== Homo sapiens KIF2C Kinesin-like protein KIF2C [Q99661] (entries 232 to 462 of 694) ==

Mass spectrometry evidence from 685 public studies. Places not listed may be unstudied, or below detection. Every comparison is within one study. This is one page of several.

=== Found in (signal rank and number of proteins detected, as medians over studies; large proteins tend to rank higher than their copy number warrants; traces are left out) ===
• A549 cells (Homo sapiens with Influenza A virus) | rank 2900 of 8600 (3 studies, 1900 to 3400)
• Huh7 cells | rank 2700 of 7500 (8 studies, middle half 1900 to 2900)
• breast | rank 2400 of 5900 (1 study)
• OVCAR-8 cells | rank 2500 of 6300 (2 studies, 1400 to 3600)
• H1299 cells | rank 2700 of 7300 (3 studies, 1200 to 2700)
• OVCAR-3 cells | rank 3000 of 8700 (2 studies, 2700 to 3200)
• SUM159PT cells | rank 2400 of 5600 (5 studies, 1600 to 3700)
• iPSC-derived cardiomyocytes | rank 3000 of 8600 (2 studies, 2900 to 3000)
• hESC-derived organoids | rank 2700 of 7200 (1 study)
• HFFF-TERT fibroblasts | rank 2700 of 6900 (2 studies, 2300 to 3100)
• DLD-1 cells | rank 2300 of 5200 (6 studies, 970 to 2700)
• Calu-3 cells (Homo sapiens with Severe acute respiratory syndrome coronavirus 2) | rank 2800 of 7400 (3 studies, 2400 to 3000)
• Caco-2 cells | rank 2400 of 5700 (4 studies, 1900 to 3000)
• hTERT RPE-1 cells | rank 2900 of 7800 (2 studies, 2400 to 3300)
• Capan-2 cells | rank 2300 of 4900 (1 study)
• RD cells | rank 2900 of 7700 (2 studies, 2500 to 3200)
• ME-1 cells | rank 2500 of 5800 (1 study)
• hematopoietic stem cells | rank 1900 of 3500 (1 study)
• OE33 cells | rank 2400 of 5500 (1 study)
• T-REx-293 cells | rank 2800 of 7100 (2 studies, 2500 to 3000)
• SW1463 cells | rank 3100 of 8600 (1 study)
• LUHMES cells | rank 2300 of 4700 (2 studies, 1900 to 2700)
• U-87 MG cells | rank 3000 of 7900 (2 studies, 2800 to 3200)
• NCI-H1650 cells | rank 1900 of 3300 (1 study)
• A2780 cells | rank 2900 of 7600 (2 studies, 2900 to 3000)
• Huh7 cells (Homo sapiens with MERS coronavirus) | rank 2800 of 6900 (1 study)
• OPM-2 cells | rank 3000 of 8100 (1 study)
• pancreatic stellate cells | rank 2200 of 4200 (1 study)
• trophoblast stem cells | rank 2400 of 5200 (2 studies, 1900 to 3000)
• RPE-1 cells | rank 2300 of 4600 (1 study)
• urothelial tumor cells | rank 2100 of 3700 (1 study)
• bone marrow stromal stem cells | rank 2100 of 3700 (1 study)
• GAMG cells | rank 2900 of 7000 (2 studies, 2400 to 3300)
• DU145 cells | rank 2700 of 6200 (2 studies, 2600 to 2800)
• A549 cells (Homo sapiens with Simian adenovirus Y25 with Severe acute respiratory syndrome coronavirus 2) | rank 2800 of 6400 (1 study)
• CD8+ CAR-T cells | rank 2800 of 6400 (1 study)
• PSN1 cells | rank 3300 of 8900 (1 study)
• low-grade serous ovarian cancer cells | rank 2000 of 3400 (1 study)
• Huh7 cells (Homo sapiens with SARS coronavirus) | rank 2800 of 6500 (1 study)
• vertebra | rank 2600 of 5700 (1 study)
• Huh-7 Lunet cells | rank 1800 of 2700 (1 study)
• AsPC-1 cells | rank 2600 of 5300 (2 studies, 2500 to 2600)
• cervical squamous cell carcinoma cells | rank 2800 of 6300 (1 study)
• Ewing sarcoma xenograft tumors (Homo sapiens with Mus musculus) | rank 2700 of 5600 (1 study)
• Calu-3 cells | rank 3100 of 7400 (2 studies, 2900 to 3200)
• ACHN cells | rank 2100 of 3400 (1 study)
• 22Rv1 cells | rank 2800 of 5900 (4 studies, 1300 to 4500)
• SeAx cells | rank 2100 of 3500 (1 study)
• pelvis bone marrow | rank 2700 of 5500 (1 study)
• urothelial tumoroids | rank 2200 of 3800 (1 study)
• MEG-01 cells | rank 3100 of 7300 (2 studies, 2100 to 4100)
• PEO1 cells | rank 2900 of 6300 (1 study)
• HD-MB03 cells | rank 2400 of 4300 (2 studies, 2000 to 2800)
• SCC61 cells | rank 2100 of 3300 (1 study)
• NCI-H1975 cells | rank 3300 of 7900 (1 study)
• NCI-H2030 cells | rank 2800 of 5600 (2 studies, 2200 to 3300)
• MCF10A cells | rank 3200 of 7400 (3 studies, 2700 to 4500)
• sperm | rank 3000 of 6800 (2 studies, 2700 to 3300)
• QBI-293 cells | rank 3100 of 7000 (1 study)
• iPSC-derived midbrain progenitor cells | rank 3100 of 6700 (1 study)
• A549 cells | rank 3200 of 7100 (20 studies, middle half 2700 to 3700)
• SCaBER cells | rank 2800 of 5400 (1 study)
• Expi293F cells | rank 2200 of 3400 (1 study)
• HFF-1 cells (Homo sapiens with Human betaherpesvirus 5) | rank 2700 of 5100 (1 study)
• MM.1S cells | rank 2900 of 5900 (7 studies, 1300 to 3800)
• A375R cells | rank 2800 of 5600 (1 study)
• EA.hy926 cells | rank 3400 of 7900 (2 studies, 2800 to 3900)
• WM239A cells | rank 3200 of 7200 (1 study)
• CaOV3 cells | rank 2700 of 5000 (1 study)
• bone marrow mesenchymal stem cells | rank 3200 of 7100 (1 study)
• HFFF2 cells (Homo sapiens with Human betaherpesvirus 5) | rank 3200 of 6800 (1 study)
• keratinocytes | rank 2500 of 4200 (1 study)
• A549-ACE2 cells | rank 2800 of 5100 (3 studies, 2100 to 2900)
• MEL202 R625G-DEG cells | rank 3400 of 7900 (1 study)
• activated CD4+ T cells | rank 2300 of 3400 (1 study)
• HBEC3-KT cells | rank 2600 of 4600 (1 study)
• NCI-H292 cells | rank 3000 of 6000 (1 study)
• melanoma cells | rank 3400 of 7400 (1 study)
• LS174T cells | rank 2700 of 4700 (2 studies, 2200 to 3200)
• colorectal cancer organoids | rank 3100 of 6300 (2 studies)
• MCF-7 cells | rank 3200 of 6900 (15 studies, middle half 2600 to 3800)
• 451Lu cells | rank 2500 of 4000 (1 study)
• BxPC-3 cells | rank 2300 of 3300 (3 studies, 1400 to 2300)
• DKFZ-BT66 cells | rank 3000 of 5700 (1 study)
• HPNE cells | rank 2800 of 4900 (1 study)
• HepG2 cells | rank 3400 of 7200 (13 studies, middle half 2000 to 4200)
• BT-474 cells | rank 3000 of 5800 (4 studies, 2200 to 4100)
• SW480 and SW620 cells | rank 2400 of 3700 (1 study)
• A549-ACE2 cells (Homo sapiens with Severe acute respiratory syndrome coronavirus 2) | rank 2900 of 5200 (3 studies, 2300 to 2900)
• LNCaP AI cells | rank 3300 of 6700 (1 study)
• HPAF-II cells | rank 2800 of 4900 (1 study)
• TT cells | rank 3600 of 8100 (1 study)
• N/TERT keratinocytes | rank 2800 of 4700 (1 study)
• CHME3 cells | rank 2500 of 3800 (1 study)
• A549-hACE2 cells (Homo sapiens with Severe acute respiratory syndrome coronavirus 2) | rank 3300 of 6700 (1 study)
• A-498 cells | rank 3500 of 7400 (1 study)
• T47D cells | rank 3100 of 5700 (4 studies, 2200 to 3500)
• DAOY cells | rank 3100 of 5900 (2 studies, 3000 to 3200)
• Caco-2 cells (Homo sapiens with Severe acute respiratory syndrome coronavirus 2) | rank 2900 of 5100 (4 studies, 2600 to 3300)
• iPSC-derived astrocytes (Homo sapiens with JC polyomavirus) | rank 3600 of 7600 (1 study)
• MUTZ-3 cells | rank 2700 of 4200 (1 study)
• low-grade serous ovarian carcinoma cell lines | rank 3100 of 5500 (1 study)
• KURAMOCHI cells | rank 3000 of 5100 (1 study)
• gastric cancer cell lines | rank 3600 of 7500 (1 study)
• PNT1A cells | rank 3000 of 5300 (1 study)
• SiHa cells (Homo sapiens with Human papillomavirus type 16) | rank 2600 of 3900 (1 study)
• pelvis | rank 3100 of 5400 (1 study)
• A549-hACE2 cells | rank 3500 of 6700 (1 study)
• LNCaP cells | rank 3500 of 6500 (4 studies, 2900 to 4400)
• SK-OV-3 cells | rank 3000 of 4800 (3 studies, 1600 to 3100)
• CD4+ CAR-T cells | rank 3100 of 5100 (1 study)
• PC-3 cells | rank 3800 of 7500 (5 studies, 2900 to 4300)
• IMR-90 cells | rank 3800 of 7500 (1 study)
• iPSC-derived myoblasts | rank 3300 of 5700 (1 study)
• osteoblasts | rank 3700 of 7100 (1 study)
• telencephalic organoids | rank 3400 of 5900 (1 study)
• NIH:OVCAR-3 cells | rank 3100 of 4900 (1 study)
• HepAD38 cells | rank 3000 of 4400 (1 study)
• SNU-387 cells | rank 3600 of 6300 (2 studies, 3200 to 3900)
• HCCLM3 cells | rank 3500 of 5800 (1 study)
• OV231 cells | rank 3900 of 7200 (1 study)
• induced neurons | rank 4000 of 7600 (3 studies, 3600 to 5000)
• IGROV1 cells | rank 3300 of 5200 (1 study)
• LM3 cells | rank 3400 of 5300 (1 study)
• blastocyst | rank 3500 of 5800 (1 study)
• germinal vesicle oocytes | rank 3600 of 6000 (1 study)
• A549-ACE2 cells (Homo sapiens with Severe acute respiratory syndrome-related coronavirus) | rank 3200 of 4800 (1 study)
• cholangiocytes | rank 4000 of 7500 (1 study)
• fibroblasts (Homo sapiens with Human betaherpesvirus 5) | rank 3900 of 6900 (1 study)
• DKFZ-BT40 cells | rank 3600 of 5600 (1 study)
• iPSC-derived neuronal cells | rank 4200 of 7600 (1 study)
• brain organoids (Homo sapiens with Oropouche virus) | rank 3500 of 5200 (1 study)
• AMO-1 cells | rank 3600 of 5300 (1 study)
• MCF7 and T47D cells | rank 4400 of 7400 (1 study)
• RCC4 cells | rank 4000 of 6300 (1 study)
• dermal fibroblasts | rank 4200 of 6400 (3 studies, 2500 to 5700)
• HFFF-TERT fibroblasts (Homo sapiens with human cytomegalovirus) | rank 4600 of 7300 (1 study)
• brain endothelial cells | rank 5100 of 8500 (1 study)
• fibroblasts (Homo sapiens with human cytomegalovirus) | rank 4500 of 6600 (1 study)
• mesenchymal stem cells | rank 4800 of 7500 (1 study)
• ovarian tumor | rank 5000 of 8100 (2 studies, 4000 to 6100)
• ARPE-19 cells | rank 4600 of 6600 (2 studies, 3400 to 5700)
• colon organoids | rank 4900 of 7500 (1 study)
• lentoid bodies | rank 5300 of 8700 (1 study)
• Merkel cell carcinoma xenograft tumor (Homo sapiens with Mus musculus) | rank 6100 of 11000 (1 study)
• aortic endothelial cells | rank 5500 of 8600 (1 study)

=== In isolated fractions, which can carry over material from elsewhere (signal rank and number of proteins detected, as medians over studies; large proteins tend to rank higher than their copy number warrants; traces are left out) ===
• HAP1 cells, nucleus | rank 140 of 2400 (1 study)
• K562 cells, NP-40-soluble fraction | rank 260 of 5400 (1 study)
• Huh7 cells, nucleus | rank 320 of 4200 (1 study)
• KBM-7 cells, chromatin | rank 340 of 3200 (1 study)
• naive pluripotent stem cells, chromatin | rank 610 of 5600 (1 study)
• K562 cells, lysosomes | rank 520 of 3700 (1 study)
• fibroblasts, organelles | rank 770 of 6700 (1 study)
• fibroblasts, nucleus (Homo sapiens with Murine respirovirus) | rank 830 of 6600 (1 study)
• fibroblasts, nucleus | rank 840 of 6600 (1 study)
• fibroblasts, organelles (Homo sapiens with Murine respirovirus) | rank 870 of 6700 (1 study)
• Jurkat cells, nucleus | rank 480 of 1900 (1 study)
• NCCIT cells, membranes | rank 680 of 3400 (1 study)
• U2OS cells, nucleus | rank 650 of 3100 (1 study)
• K562 cells, lysosomal insoluble fraction | rank 710 of 3600 (1 study)
• Jurkat cells, extracellular vesicles | rank 850 of 4600 (1 study)
• Huh7 cells, cytoplasm | rank 1000 of 5700 (1 study)
• BEAS-2B cells, nucleus | rank 900 of 3600 (1 study)
• glioblastoma cells, mitochondria-associated membranes | rank 1400 of 7500 (1 study)
• HCT116 cells, nucleus | rank 1200 of 4700 (1 study)
• HEK293 cells, chromatin | rank 1200 of 4500 (1 study)
• HBEC34-KT cells, culture medium | rank 1300 of 5000 (1 study)
• fibroblasts, cytosol | rank 1800 of 6100 (1 study)

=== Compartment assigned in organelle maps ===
• nucleus | U2OS cells, NCI-H1975 cells, Flp-In 293 cells, HEK293 cells, CFBE41o- cells
• chromatin | U2OS cells, THP-1 cells

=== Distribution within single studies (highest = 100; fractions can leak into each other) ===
• induced pluripotent stem cells 100, embryoid bodies 62, foreskin fibroblasts 32
• embryonic stem cells 100, embryoid bodies 70, foreskin fibroblasts 55
• embryonic stem cells 100, embryoid bodies 53, foreskin fibroblasts 48
• KOPN-8 cells cell surface 100, BV-173 cells cell surface 61, SEM cells cell surface 55, BEL-1 cells cell surface 46, down to TOM-1 cells cell surface 25
• HEL92.1.7 cells 100, U-937 cells 67, UT-7 cells 63, THP-1 cells 49, down to MV4-11 cells 17
• SH-4 cells 100, RPMI-7951 cells 94, SK-MEL-3 cells 67, SK-MEL-1 cells 59, down to A375 cells 31
• RPMI-8402 cells 100, TANOUE cells 84, MOLT-17 cells 79, HPB-ALL cells 76, down to COG-LL-394h cells 28
• KYSE-270 cells 100, SU.86.86 cells 77, COR-L24 cells 72, TT cells 19
• embryonic stem cells 100, 2102Ep cells 91
• Jurkat cells 100, HEK293T cells 55, CAL-33 cells 43, SK-N-AS cells 40
• U2OS cells 100, HCT116 cells 66, HEK293T cells 42, RPE1 cells 42
• HuH-6 cells 100, HLF cells 56, PH5CH hepatocytes 53, HLE cells 52, down to HepG2 cells 11
• K562 cells 100, BLM cells 57, LPS141 cells 48, Jurkat cells 46, down to MCF7 cells 16
• HPAC cells 100, PANC-1 cells 74, Panc 10.05 cells 64, SW1990 cells 47, down to AsPC-1 cells 39
• K562 cells 100, Jurkat cells 94, U2OS cells 87, MCF7 cells 23, down to LNCaP cells 4
• Huh-6 cells 100, PH5CH-LTm cells 81, PH5CM-LTb1 cells 77, HLF cells 56, down to HepG2 cells 11
• NCI-H23 cells culture medium 100, NCI-H1437 cells culture medium 77, NCI-H1975 cells culture medium 34
• GIN8 cells 100, GIN31 cells 58, GIN28 cells 58, astrocytes 34
• JHOC-5 cells 100, ES-2 cells 98, OVSAHO cells 83, CaOV3 cells 53, down to A2780 cells 27
• fractions of neural stem cells: nucleus 100, whole 34, cytosol 20
• K562 cells 100, NOMO-1 cells 50, MOLM-16 cells 39
• fractions of HEK293T cells: whole 100, microsomes 57, REEP5-positive ER membrane vesicles 35
• fractions of HEK293T cells: whole 100, microsomes 62, SEC61b-positive ER membrane vesicles 50

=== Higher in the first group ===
• human A375 melanoma cells; CR-1-31-B (10 nM, 36 h) vs DMSO: 2.7x (n=4)
• BRAF-inhibitor-resistant human A375R melanoma cells selected with PLX4032; CR-1-31-B (10 nM, 36 h) vs DMSO: 2.5x (n=4)
• human A549 cells; NS1 G184R vs NS1 G184 virus (F103/M106 background): 1.8x (n=6)
• human A549 cells; NS1 G184R vs NS1 G184 virus (dsRNA-binding mutant, F103/M106 background): 1.6x (n=6)
• human ASC/TERT1 adipose-derived mesenchymal stem cells carrying an empty vector; osteogenic induction for 14 days vs growth medium (day 0), mock control cells: 2.2x (n=3)
• primary B cells isolated from human peripheral blood and cultured; EBV infection (4 days) vs uninfected: 9.3x (n=3)
• primary B cells isolated from human peripheral blood and cultured; EBV infection (7 days) vs uninfected: 6.9x (n=3)
• primary B cells isolated from human peripheral blood and cultured; EBV infection (14 days) vs uninfected: 5.1x (n=3)
• primary B cells isolated from human peripheral blood and cultured; EBV infection (28 days) vs uninfected: 3.6x (n=3)
• primary human brain microvascular endothelial cells grown in culture; 50 µM morphine (24 h) vs untreated: 1.7x (n=3)
• human BT-549 breast cancer cells vs human MCF-10A breast epithelial cells; BT-549 triple-negative breast cancer cells vs non-tumorigenic MCF-10A cells: 2.3x (n=9)
• human HCT116 colorectal cancer cells; BRG1 knockout after 8 months vs early time point: 1.8x (n=2)
• human HCT116 cells with dTAG-tagged Symplekin; dTAG ligand treatment vs untreated: 2x (n=4)
• crude chromatin fraction of human HEK293 cells; heat shock vs control: 3.1x (n=3)
• crude chromatin fraction of human HEK293 cells; heat shock followed by recovery vs control: 2.9x (n=3)
• human HEK293 Flp-In T-REx cells with tetracycline-induced KRAS-APEX2 fusion; KRAS G13D vs wild-type KRAS expression: 1.6x (n=3)
• human HEK293 cells; COX6B1 knockout vs wild type: 2.5x (n=3)
• human HEK293 cells; ATP5F1B knockout vs wild type: 1.7x (n=3)
• human HEK293 cells; SDHA knockout vs control: 1.6x (n=3)
• human HEK293T cells; MLN4924 (2 µM, 24 h) vs DMSO: 2.2x (n=3)
• human HEK293T cells; DMAC1 knockout vs wild type: 1.5x (n=3)
• human HEK293T cells; NDUFS2 knockout vs wild type: 1.7x (n=3)
• human HEK293T cells; MLN4924 vs DMSO in complete medium: 2x (n=4)
• human HEK293T cells; MLN4924 vs DMSO in cysteine-free medium: 1.8x (n=4)
• human HFF-1 foreskin fibroblasts; HCMV infection (48 h) vs mock, in wild-type cells: 3.5x (n=4)
• human HFF-1 foreskin fibroblasts; HCMV infection (72 h) vs mock, in wild-type cells: 3.5x (n=4)
• human HFF-1 foreskin fibroblasts; HCMV infection (48 h) vs mock, in ZAP knockout cells: 2.8x (n=4)
• human HFF-1 foreskin fibroblasts; HCMV infection (72 h) vs mock, in ZAP knockout cells: quantified only in KO HCMV 72h (n=4)
• human hTERT-RPE-1 cells synchronised with palbociclib; 6 h (S phase) vs 0 h after release from palbociclib arrest: 1.8x (n=2)
• human hTERT-RPE-1 cells synchronised with palbociclib; 10 h (G2) vs 0 h after release from palbociclib arrest: 3.1x (n=2)
• human hTERT-RPE-1 cells synchronised with palbociclib; 15 h (M/early G1) vs 0 h after release from palbociclib arrest: 4.7x (n=2)
• human Huh7 hepatoma cells; SARS-CoV infection (48 h) vs mock: 1.4x (n=3)
• day-12 induced neurons derived from human H9 embryonic stem cells; FAM134A/B/C, TEX264 and CCPG1 quintuple knockout vs wild type: 1.5x (n=3)
• day-12 induced neurons derived from human H9 embryonic stem cells; CCPG1 loss added to FAM134A/B/C and TEX264 quadruple knockout (quintuple vs quadruple knockout): 1.3x (n=3)
• day-12 induced neurons derived from human H9 embryonic stem cells; ATG12 knockout vs wild type: 1.5x (n=3)
• human induced pluripotent stem cells 201B7 vs human dermal fibroblasts HDF1388 in culture; iPSC 201B7 vs parental dermal fibroblasts: 8.1x (n=3)
• small extracellular vesicles from the supernatant of human iPSC-derived astrocytes; JC polyomavirus infection (day 14) vs mock infection: quantified only in JCPyV D14 (n=4)
• small extracellular vesicles from the supernatant of human iPSC-derived astrocytes; JC polyomavirus infection (day 21) vs mock infection: quantified only in JCPyV D21 (n=4)